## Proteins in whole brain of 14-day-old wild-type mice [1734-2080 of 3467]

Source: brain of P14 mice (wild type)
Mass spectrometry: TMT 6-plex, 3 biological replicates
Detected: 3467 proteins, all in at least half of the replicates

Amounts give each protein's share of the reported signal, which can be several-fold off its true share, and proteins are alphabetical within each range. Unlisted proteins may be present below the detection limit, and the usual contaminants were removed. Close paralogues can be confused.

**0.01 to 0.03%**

| gene | protein |
| --- | --- |
| Abcd3 | ATP-binding cassette sub-family D member 3 |
| Ablim2 | Actin-binding LIM protein 2 |
| Acaa1a/Acaa1b | 3-ketoacyl-CoA thiolase A, peroxisomal |
| Acap2 | Arf-GAP with coiled-coil, ANK repeat and PH domain-containing protein 2 |
| Acox1 | Peroxisomal acyl-coenzyme A oxidase 1 |
| Acp1 | Low molecular weight phosphotyrosine protein phosphatase |
| Actl6b | Actin-like protein 6B |
| Adgrl2 | Adhesion G protein-coupled receptor L2 |
| Adk | Adenosine kinase |
| Agl | Glycogen debranching enzyme |
| Agtpbp1 | Cytosolic carboxypeptidase 1 |
| Ahcyl2 | Putative adenosylhomocysteinase 3 |
| Ahsg | Alpha-2-HS-glycoprotein |
| Aip | AH receptor-interacting protein |
| Ak3 | GTP:AMP phosphotransferase AK3, mitochondrial |
| Aldh4a1 | Delta-1-pyrroline-5-carboxylate dehydrogenase, mitochondrial |
| Alg2 | Alpha-1,3/1,6-mannosyltransferase ALG2 |
| Ankmy2 | Ankyrin repeat and MYND domain-containing protein 2 |
| Ap2s1 | AP-2 complex subunit sigma |
| Ap3m2 | AP-3 complex subunit mu-2 |
| Ap3s1 | AP-3 complex subunit sigma-1 |
| Apeh | Acylamino-acid-releasing enzyme |
| Apoa2 | Apolipoprotein A-II |
| Arfgap2 | ADP-ribosylation factor GTPase-activating protein 2 |
| Arhgap26 | Rho GTPase-activating protein 26 |
| Arid1a | AT-rich interactive domain-containing protein 1A |
| Arl3 | ADP-ribosylation factor-like protein 3 |
| Arl6ip5 | PRA1 family protein 3 |
| Armc8 | Armadillo repeat-containing protein 8 |
| Arpc3 | Actin-related protein 2/3 complex subunit 3 |
| Arrb1 | Beta-arrestin-1 |
| Asl | Argininosuccinate lyase |
| Aspscr1 | Tether containing UBX domain for GLUT4 |
| Ass1 | Argininosuccinate synthase |
| Atcay | Caytaxin |
| Atl2 | GB1/RHD3-type G domain-containing protein |
| Atp1b3 | Sodium/potassium-transporting ATPase subunit beta-3 |
| Atp2c1 | Calcium-transporting ATPase type 2C member 1 |
| Atxn10 | Ataxin-10 |
| Bcat1 | Branched-chain-amino-acid aminotransferase, cytosolic |
| Birc6 | Dual E2 ubiquitin-conjugating enzyme/E3 ubiquitin-protein ligase BIRC6 |
| Bltp3b | Bridge-like lipid transfer protein family member 3B |
| Blvra | Biliverdin reductase A |
| Brinp1 | BMP/retinoic acid-inducible neural-specific protein 1 |
| Btbd17 | BTB/POZ domain-containing protein 17 |
| Bub3 | Mitotic checkpoint protein BUB3 |
| Ca2 | Carbonic anhydrase 2 |
| Cacna1a | Voltage-dependent P/Q-type calcium channel subunit alpha-1A |
| Cacna1b | Voltage-dependent N-type calcium channel subunit alpha-1B |
| Cacnb3 | Voltage-dependent L-type calcium channel subunit beta-3 |
| Cacng8 | Voltage-dependent calcium channel gamma-8 subunit |
| Cadm1 | Cell adhesion molecule 1 |
| Cadm4 | Cell adhesion molecule 4 |
| Calb2 | Calretinin |
| Cald1 | Caldesmon 1 |
| Calu | Calumenin |
| Camkk1 | Calcium/calmodulin-dependent protein kinase kinase 1 |
| Capza1 | F-actin-capping protein subunit alpha-1 |
| Cbr3 | Carbonyl reductase [NADPH] 3 |
| Cbs | Cystathionine beta-synthase |
| Cc2d1a | Coiled-coil and C2 domain-containing protein 1A |
| Cdh11 | Cadherin-11 |
| Cds2 | Phosphatidate cytidylyltransferase 2 |
| Celf1 | CUGBP Elav-like family member 1 |
| Celf4 | CUGBP Elav-like family member 4 |
| Chmp1b2 | Charged multivesicular body protein 1B2 |
| Chmp2a | Charged multivesicular body protein 2a |
| Chmp2b | Charged multivesicular body protein 2b |
| Chmp3 | Charged multivesicular body protein 3 |
| Chmp5 | Charged multivesicular body protein 5 |
| Chmp7 | Charged multivesicular body protein 7 |
| Cisd2 | CDGSH iron-sulfur domain-containing protein 2 |
| Clvs1 | Clavesin-1 |
| Cmc2 | COX assembly mitochondrial protein 2 homolog |
| Cnn3 | Calponin-3 |
| Cnpy3 | Protein canopy homolog 3 |
| Cnrip1 | CB1 cannabinoid receptor-interacting protein 1 |
| Cntnap4 | Contactin-associated protein-like 4 |
| Coasy | Bifunctional coenzyme A synthase |
| Cops5 | COP9 signalosome complex subunit 5 |
| Coro1b | Coronin-1B |
| Cpd | Carboxypeptidase D |
| Crtac1 | Cartilage acidic protein 1 |
| Cryzl1 | Quinone oxidoreductase-like protein 1 |
| Cspg5 | Chondroitin sulfate proteoglycan 5 |
| Cul4a | Cullin-4A |
| Cyld | Ubiquitin carboxyl-terminal hydrolase CYLD |
| Cyria | CYFIP-related Rac1 interactor A |
| Cyth3 | Cytohesin-3 |
| Dag1 | Dystroglycan 1 |
| Dazap1 | DAZ-associated protein 1 |
| Dcakd | Dephospho-CoA kinase domain-containing protein |
| Ddx42 | ATP-dependent RNA helicase DDX42 |
| Dgkd | Diacylglycerol kinase delta |
| Dgki | Diacylglycerol kinase iota |
| Dgkz | Diacylglycerol kinase zeta |
| Dhrs7b | Dehydrogenase/reductase SDR family member 7B |
| Dnaja3 | DnaJ homolog subfamily A member 3, mitochondrial |
| Dtd1 | D-aminoacyl-tRNA deacylase 1 |
| Dtna | Dystrobrevin alpha |
| Dusp3 | Dual specificity protein phosphatase 3 |
| Echdc1 | Ethylmalonyl-CoA decarboxylase |
| Edf1 | Endothelial differentiation-related factor 1 |
| Ehd1 | EH domain-containing protein 1 |
| Eif3k | Eukaryotic translation initiation factor 3 subunit K |
| Eif4e | Eukaryotic translation initiation factor 4E |
| Elavl1 | ELAV-like protein 1 |
| Emc10 | ER membrane protein complex subunit 10 |
| Emd | Emerin |
| Enoph1 | Enolase-phosphatase E1 |
| Epn2 | Epsin-2 |
| Erbb4 | Receptor tyrosine-protein kinase erbB-4 |
| Ergic1 | Endoplasmic reticulum-Golgi intermediate compartment protein 1 |
| Erh | Enhancer of rudimentary homolog |
| Erlec1 | Endoplasmic reticulum lectin 1 |
| Ermp1 | Endoplasmic reticulum metallopeptidase 1 |
| Erp29 | Endoplasmic reticulum resident protein 29 |
| Ewsr1 | RNA-binding protein EWS |
| Exoc3 | Exocyst complex component 3 |
| Fam120c | Constitutive coactivator of PPAR-gamma-like protein 2 |
| Fat3 | Protocadherin Fat 3 |
| Fchsd2 | F-BAR and double SH3 domains protein 2 |
| Fhip1b | FHF complex subunit HOOK-interacting protein 1B |
| Fhl2 | Four and a half LIM domains protein 2 |
| Fis1 | Mitochondrial fission 1 protein |
| Fkbp15 | FK506-binding protein 15 |
| Fkbp1a | Peptidyl-prolyl cis-trans isomerase FKBP1A |
| Fkbp2 | Peptidyl-prolyl cis-trans isomerase FKBP2 |
| Fkbp5 | Peptidyl-prolyl cis-trans isomerase FKBP5 |
| Galnt2 | Polypeptide N-acetylgalactosaminyltransferase 2 |
| Gdap1l1 | Ganglioside-induced differentiation-associated protein 1-like 1 |
| Gdpd1 | Lysophospholipase D GDPD1 |
| Gfm1 | Elongation factor G, mitochondrial |
| Gmpr2 | GMP reductase 2 |
| Gnai3 | Guanine nucleotide-binding protein G(i) subunit alpha-3 |
| Gnb4 | Guanine nucleotide-binding protein subunit beta-4 |
| Golga2 | Golgin subfamily A member 2 |
| Golgb1 | Golgin B1 |
| Gopc | Golgi-associated PDZ and coiled-coil motif-containing protein |
| Gpd1 | Glycerol-3-phosphate dehydrogenase [NAD(+)], cytoplasmic |
| Gsk3a | Glycogen synthase kinase-3 alpha |
| Gss | Glutathione synthetase |
| Gstp1/Gstp2 | Glutathione S-transferase P 1 |
| Guk1 | Guanylate kinase |
| H1f10 | H1 histone family, member X |
| Habp4 | Intracellular hyaluronan-binding protein 4 |
| Hdgfl3 | Hepatoma-derived growth factor-related protein 3 |
| Hebp1 | Heme-binding protein 1 |
| Hectd1 | E3 ubiquitin-protein ligase HECTD1 |
| Hecw2 | E3 ubiquitin-protein ligase HECW2 |
| Herc1 | HECT-type E3 ubiquitin transferase |
| Hexim1 | Protein HEXIM1 |
| Hnrnpf | Heterogeneous nuclear ribonucleoprotein F |
| Hook1 | Protein Hook homolog 1 |
| Igsf3 | Immunoglobulin superfamily member 3 |
| Ilf2 | Interleukin enhancer-binding factor 2 |
| Ilkap | Integrin-linked kinase-associated serine/threonine phosphatase 2C |
| Impdh2 | Inosine-5'-monophosphate dehydrogenase 2 |
| Inpp5a | Inositol polyphosphate-5-phosphatase A |
| Ipcef1 | Interactor protein for cytohesin exchange factors 1 |
| Ist1 | IST1 homolog |
| Itga1 | Integrin alpha-1 |
| Itgav | Integrin alpha-V |
| Jpt1 | Jupiter microtubule associated homolog 1 |
| Kalrn | Kalirin |
| Lgi2 | Leucine-rich repeat LGI family member 2 |
| Lmtk3 | Serine/threonine-protein kinase LMTK3 |
| Lrp1b/Ttc41 | Low-density lipoprotein receptor-related protein 1B |
| Luc7l3 | Luc7-like protein 3 |
| Man2c1 | Alpha-mannosidase 2C1 |
| Map1lc3a | Microtubule-associated protein 1 light chain 3 alpha |
| Map7d2 | MAP7 domain-containing protein 2 |
| Map9 | Microtubule-associated protein 9 |
| Mapk10 | Mitogen-activated protein kinase 10 |
| Mapk8ip3 | C-Jun-amino-terminal kinase-interacting protein 3 |
| Mccc1 | Methylcrotonoyl-CoA carboxylase subunit alpha, mitochondrial |
| Memo1 | Protein MEMO1 |
| Mrpl3 | Large ribosomal subunit protein uL3m |
| Mrpl37 | Large ribosomal subunit protein mL37 |
| Mrpl9 | Large ribosomal subunit protein bL9m |
| Mrps30 | Large ribosomal subunit protein mL65 |
| Mta1 | Metastasis-associated protein MTA1 |
| Mtarc2 | Mitochondrial amidoxime reducing component 2 |
| Mtrex | Exosome RNA helicase MTR4 |
| Mydgf | Myeloid-derived growth factor |
| Naca | Nascent polypeptide-associated complex subunit alpha |
| Naxe | NAD(P)H-hydrate epimerase |
| Ndel1 | Nuclear distribution protein nudE-like 1 |
| Ndrg2 | Protein NDRG2 |
| Ndufa8 | NADH dehydrogenase [ubiquinone] 1 alpha subcomplex subunit 8 |
| Ndufaf1 | Complex I intermediate-associated protein 30, mitochondrial |
| Ndufaf2 | NADH dehydrogenase [ubiquinone] 1 alpha subcomplex assembly factor 2 |
| Ndufb5 | NADH dehydrogenase [ubiquinone] 1 beta subcomplex subunit 5, mitochondrial |
| Ndufs6 | NADH dehydrogenase [ubiquinone] iron-sulfur protein 6, mitochondrial |
| Nectin1 | Nectin-1 |
| Nedd4l | E3 ubiquitin-protein ligase NEDD4-like |
| Nemf | Ribosome quality control complex subunit NEMF |
| Nipsnap1 | Protein NipSnap homolog 1 |
| Nlgn2 | Neuroligin-2 |
| Nlgn3 | Neuroligin-3 |
| Nmt1 | Glycylpeptide N-tetradecanoyltransferase 1 |
| Nos1 | Nitric oxide synthase 1 |
| Nptxr | Neuronal pentraxin receptor |
| Ntrk2 | BDNF/NT-3 growth factors receptor |
| Nudt21 | Cleavage and polyadenylation specificity factor subunit 5 |
| Nup153 | Nuclear pore complex protein Nup153 |
| Oat | Ornithine aminotransferase, mitochondrial |
| Ociad1 | OCIA domain-containing protein 1 |
| Oxa1l | Mitochondrial inner membrane protein OXA1L |
| Oxsr1 | Serine/threonine-protein kinase OSR1 |
| Pafah1b3 | Platelet-activating factor acetylhydrolase IB subunit alpha1 |
| Pccb | Propionyl-CoA carboxylase beta chain, mitochondrial |
| Pcyox1l | Prenylcysteine oxidase 1-like |
| Pde1b | Dual specificity calcium/calmodulin-dependent 3',5'-cyclic nucleotide phosphodiesterase 1B |
| Pdxk | Pyridoxal kinase |
| Pfdn5 | Prefoldin subunit 5 |
| Pfkl | ATP-dependent 6-phosphofructokinase, liver type |
| Pfn1 | Profilin-1 |
| Pik3r1 | Phosphatidylinositol 3-kinase regulatory subunit alpha |
| Pja1 | E3 ubiquitin-protein ligase Praja-1 |
| Pld3 | 5'-3' exonuclease PLD3 |
| Plekha5 | Pleckstrin homology domain containing, family A member 5 |
| Plxnb2 | Plexin-B2 |
| Pmm1 | Phosphomannomutase 1 |
| Pmm2 | Phosphomannomutase 2 |
| Pnp | Purine nucleoside phosphorylase |
| Ppa2 | Inorganic pyrophosphatase 2, mitochondrial |
| Ppm1b | Protein phosphatase 1B |
| Ppp2r2d | Serine/threonine-protein phosphatase 2A 55 kDa regulatory subunit B delta isoform |
| Pqbp1 | Polyglutamine-binding protein 1 |
| Prpf40a | Pre-mRNA-processing factor 40 homolog A |
| Prpf6 | Pre-mRNA-processing factor 6 |
| Prpsap1 | Phosphoribosyl pyrophosphate synthase-associated protein 1 |
| Prpsap2 | Phosphoribosyl pyrophosphate synthase-associated protein 2 |
| Prr36 | cDNA sequence BC068157 |
| Prrc2b | Protein PRRC2B |
| Prrt2 | Proline-rich transmembrane protein 2 |
| Prxl2a | Peroxiredoxin-like 2A |
| Prxl2b | Prostamide/prostaglandin F synthase |
| Psmb6 | Proteasome subunit beta type-6 |
| Psmd5 | 26S proteasome non-ATPase regulatory subunit 5 |
| Psme1 | Proteasome activator complex subunit 1 |
| Ptbp1 | Polypyrimidine tract-binding protein 1 |
| Ptgds | Prostaglandin-H2 D-isomerase |
| Ptgfrn | Prostaglandin F2 receptor negative regulator |
| Ptk2 | Focal adhesion kinase 1 |
| Pycr2/Pycr1 | Pyrroline-5-carboxylate reductase 2 |
| Q91WE4 | UPF0729 protein C18orf32 homolog |
| Qdpr | Dihydropteridine reductase |
| Rab39b | Ras-related protein Rab-39B |
| Rab3b | Ras-related protein Rab-3B |
| Rab6b | Ras-related protein Rab-6B |
| Ralgapb | Ral GTPase-activating protein subunit beta |
| Ralyl | RNA-binding Raly-like protein |
| Ranbp3 | Ran-binding protein 3 |
| Rap2a | Ras-related protein Rap-2a |
| Rasgrp2 | RAS guanyl-releasing protein 2 |
| Rbm10 | RNA-binding protein 10 |
| Rbm25 | RNA-binding protein 25 |
| Rbm3 | RNA-binding protein 3 |
| Rftn2 | Raftlin-2 |
| Rgma | Repulsive guidance molecule A |
| Rlbp1 | Retinaldehyde-binding protein 1 |
| Rogdi | Protein rogdi homolog |
| Rpl22 | Large ribosomal subunit protein eL22 |
| Rpl22l1 | Ribosomal protein eL22-like 1 |
| Rpl27a | Large ribosomal subunit protein uL15 |
| Rpl35 | Large ribosomal subunit protein uL29 |
| Rpl37 | Large ribosomal subunit protein eL37 |
| Rps17 | Small ribosomal subunit protein eS17 |
| Rpsa | Small ribosomal subunit protein uS2 |
| Rwdd1 | RWD domain-containing protein 1 |
| Sarm1 | NAD(+) hydrolase SARM1 |
| Satb2 | DNA-binding protein SATB2 |
| Scai | Protein SCAI |
| Scarb2 | Lysosome membrane protein 2 |
| Scn2a/Scn3a | Sodium channel protein type 2 subunit alpha |
| Scn2b | Sodium channel regulatory subunit beta-2 |
| Sec61a1/Sec61a2 | Protein transport protein Sec61 subunit alpha isoform 1 |
| Sec62 | Translocation protein SEC62 |
| Septin2 | Septin-2 |
| Serpina1c/Serpina1a/Serpina1e/… | Alpha-1-antitrypsin 1-3 |
| Sestd1 | SEC14 domain and spectrin repeat-containing protein 1 |
| Sh3gl3 | Endophilin-A3 |
| Slc24a2 | Sodium/potassium/calcium exchanger 2 |
| Smarca5 | SWI/SNF-related matrix-associated actin-dependent regulator of chromatin subfamily A member 5 |
| Smarce1 | SWI/SNF-related matrix-associated actin-dependent regulator of chromatin subfamily E member 1 |
| Smu1 | WD40 repeat-containing protein SMU1 |
| Snrpa | U1 small nuclear ribonucleoprotein A |
| Snx16 | Sorting nexin-16 |
| Snx27 | Sorting nexin-27 |
| Sorbs1 | Sorbin and SH3 domain-containing protein 1 |
| Sorcs2 | VPS10 domain-containing receptor SorCS2 |
| Sort1 | Sortilin |
| Spcs2 | Signal peptidase complex subunit 2 |
| Spon1 | Spondin-1 |
| Spr | Sepiapterin reductase |
| Srpra | Signal recognition particle receptor subunit alpha |
| Srsf3 | Serine/arginine-rich splicing factor 3 |
| Srsf6 | Serine/arginine-rich splicing factor 6 |
| Stoml2 | Stomatin-like protein 2, mitochondrial |
| Strip1 | Striatin-interacting protein 1 |
| Stt3b | Dolichyl-diphosphooligosaccharide--protein glycosyltransferase subunit STT3B |
| Sugp2 | SURP and G-patch domain-containing protein 2 |
| Supt16h | FACT complex subunit SPT16 |
| Synrg | Synergin gamma |
| Tacc1 | Transforming acidic coiled-coil-containing protein 1 |
| Taok1 | Serine/threonine-protein kinase TAO1 |
| Tbc1d10b | TBC1 domain family member 10B |
| Tbcd | Tubulin-specific chaperone D |
| Tbl1xr1 | F-box-like/WD repeat-containing protein TBL1XR1 |
| Tcea1 | Transcription elongation factor A protein 1 |
| Tcof1 | Treacle protein |
| Tfam | Transcription factor A, mitochondrial |
| Tfg | PB1 domain-containing protein |
| Tmcc1 | Transmembrane and coiled-coil domains protein 1 |
| Tmem30a | Cell cycle control protein 50A |
| Tom1l2 | TOM1-like protein 2 |
| Tpd52 | Tumor protein D52 |
| Tpt1 | Translationally-controlled tumor protein |
| Ttc19 | Tetratricopeptide repeat protein 19, mitochondrial |
| Ttll12 | Tubulin--tyrosine ligase-like protein 12 |
| Tub | Tubby protein |
| U2af2 | Splicing factor U2AF 65 kDa subunit |
| Uba5 | Ubiquitin-like modifier-activating enzyme 5 |
| Ube2k | Ubiquitin-conjugating enzyme E2 K |
| Ubl4a | Ubiquitin-like protein 4A |
| Ubtf | Nucleolar transcription factor 1 |
| Ubxn4 | UBX domain-containing protein 4 |
| Ubxn6 | UBX domain-containing protein 6 |
| Ufd1 | Ubiquitin recognition factor in ER-associated degradation protein 1 |
| Usp10 | Ubiquitin carboxyl-terminal hydrolase 10 |
| Usp47 | Ubiquitin carboxyl-terminal hydrolase 47 |
| Vac14 | Protein VAC14 homolog |
| Vamp4 | Vesicle-associated membrane protein 4 |
| Vcam1 | Vascular cell adhesion protein 1 |
| Vps33a | Vacuolar protein sorting-associated protein 33A |
| Vps33b | Vacuolar protein sorting-associated protein 33B |
| Vps50 | Syndetin |
| Vstm2l | V-set and transmembrane domain-containing protein 2-like protein |
| Vta1 | Vacuolar protein sorting-associated protein VTA1 homolog |
| Wdr44 | WD repeat-containing protein 44 |
| Xpo7 | Exportin-7 |
| Ythdf3 | YTH domain-containing family protein 3 |
| Zc3h15 | Zinc finger CCCH domain-containing protein 15 |
| Znf326 | DBIRD complex subunit ZNF326 |
| Znf512 | Zinc finger protein 512 |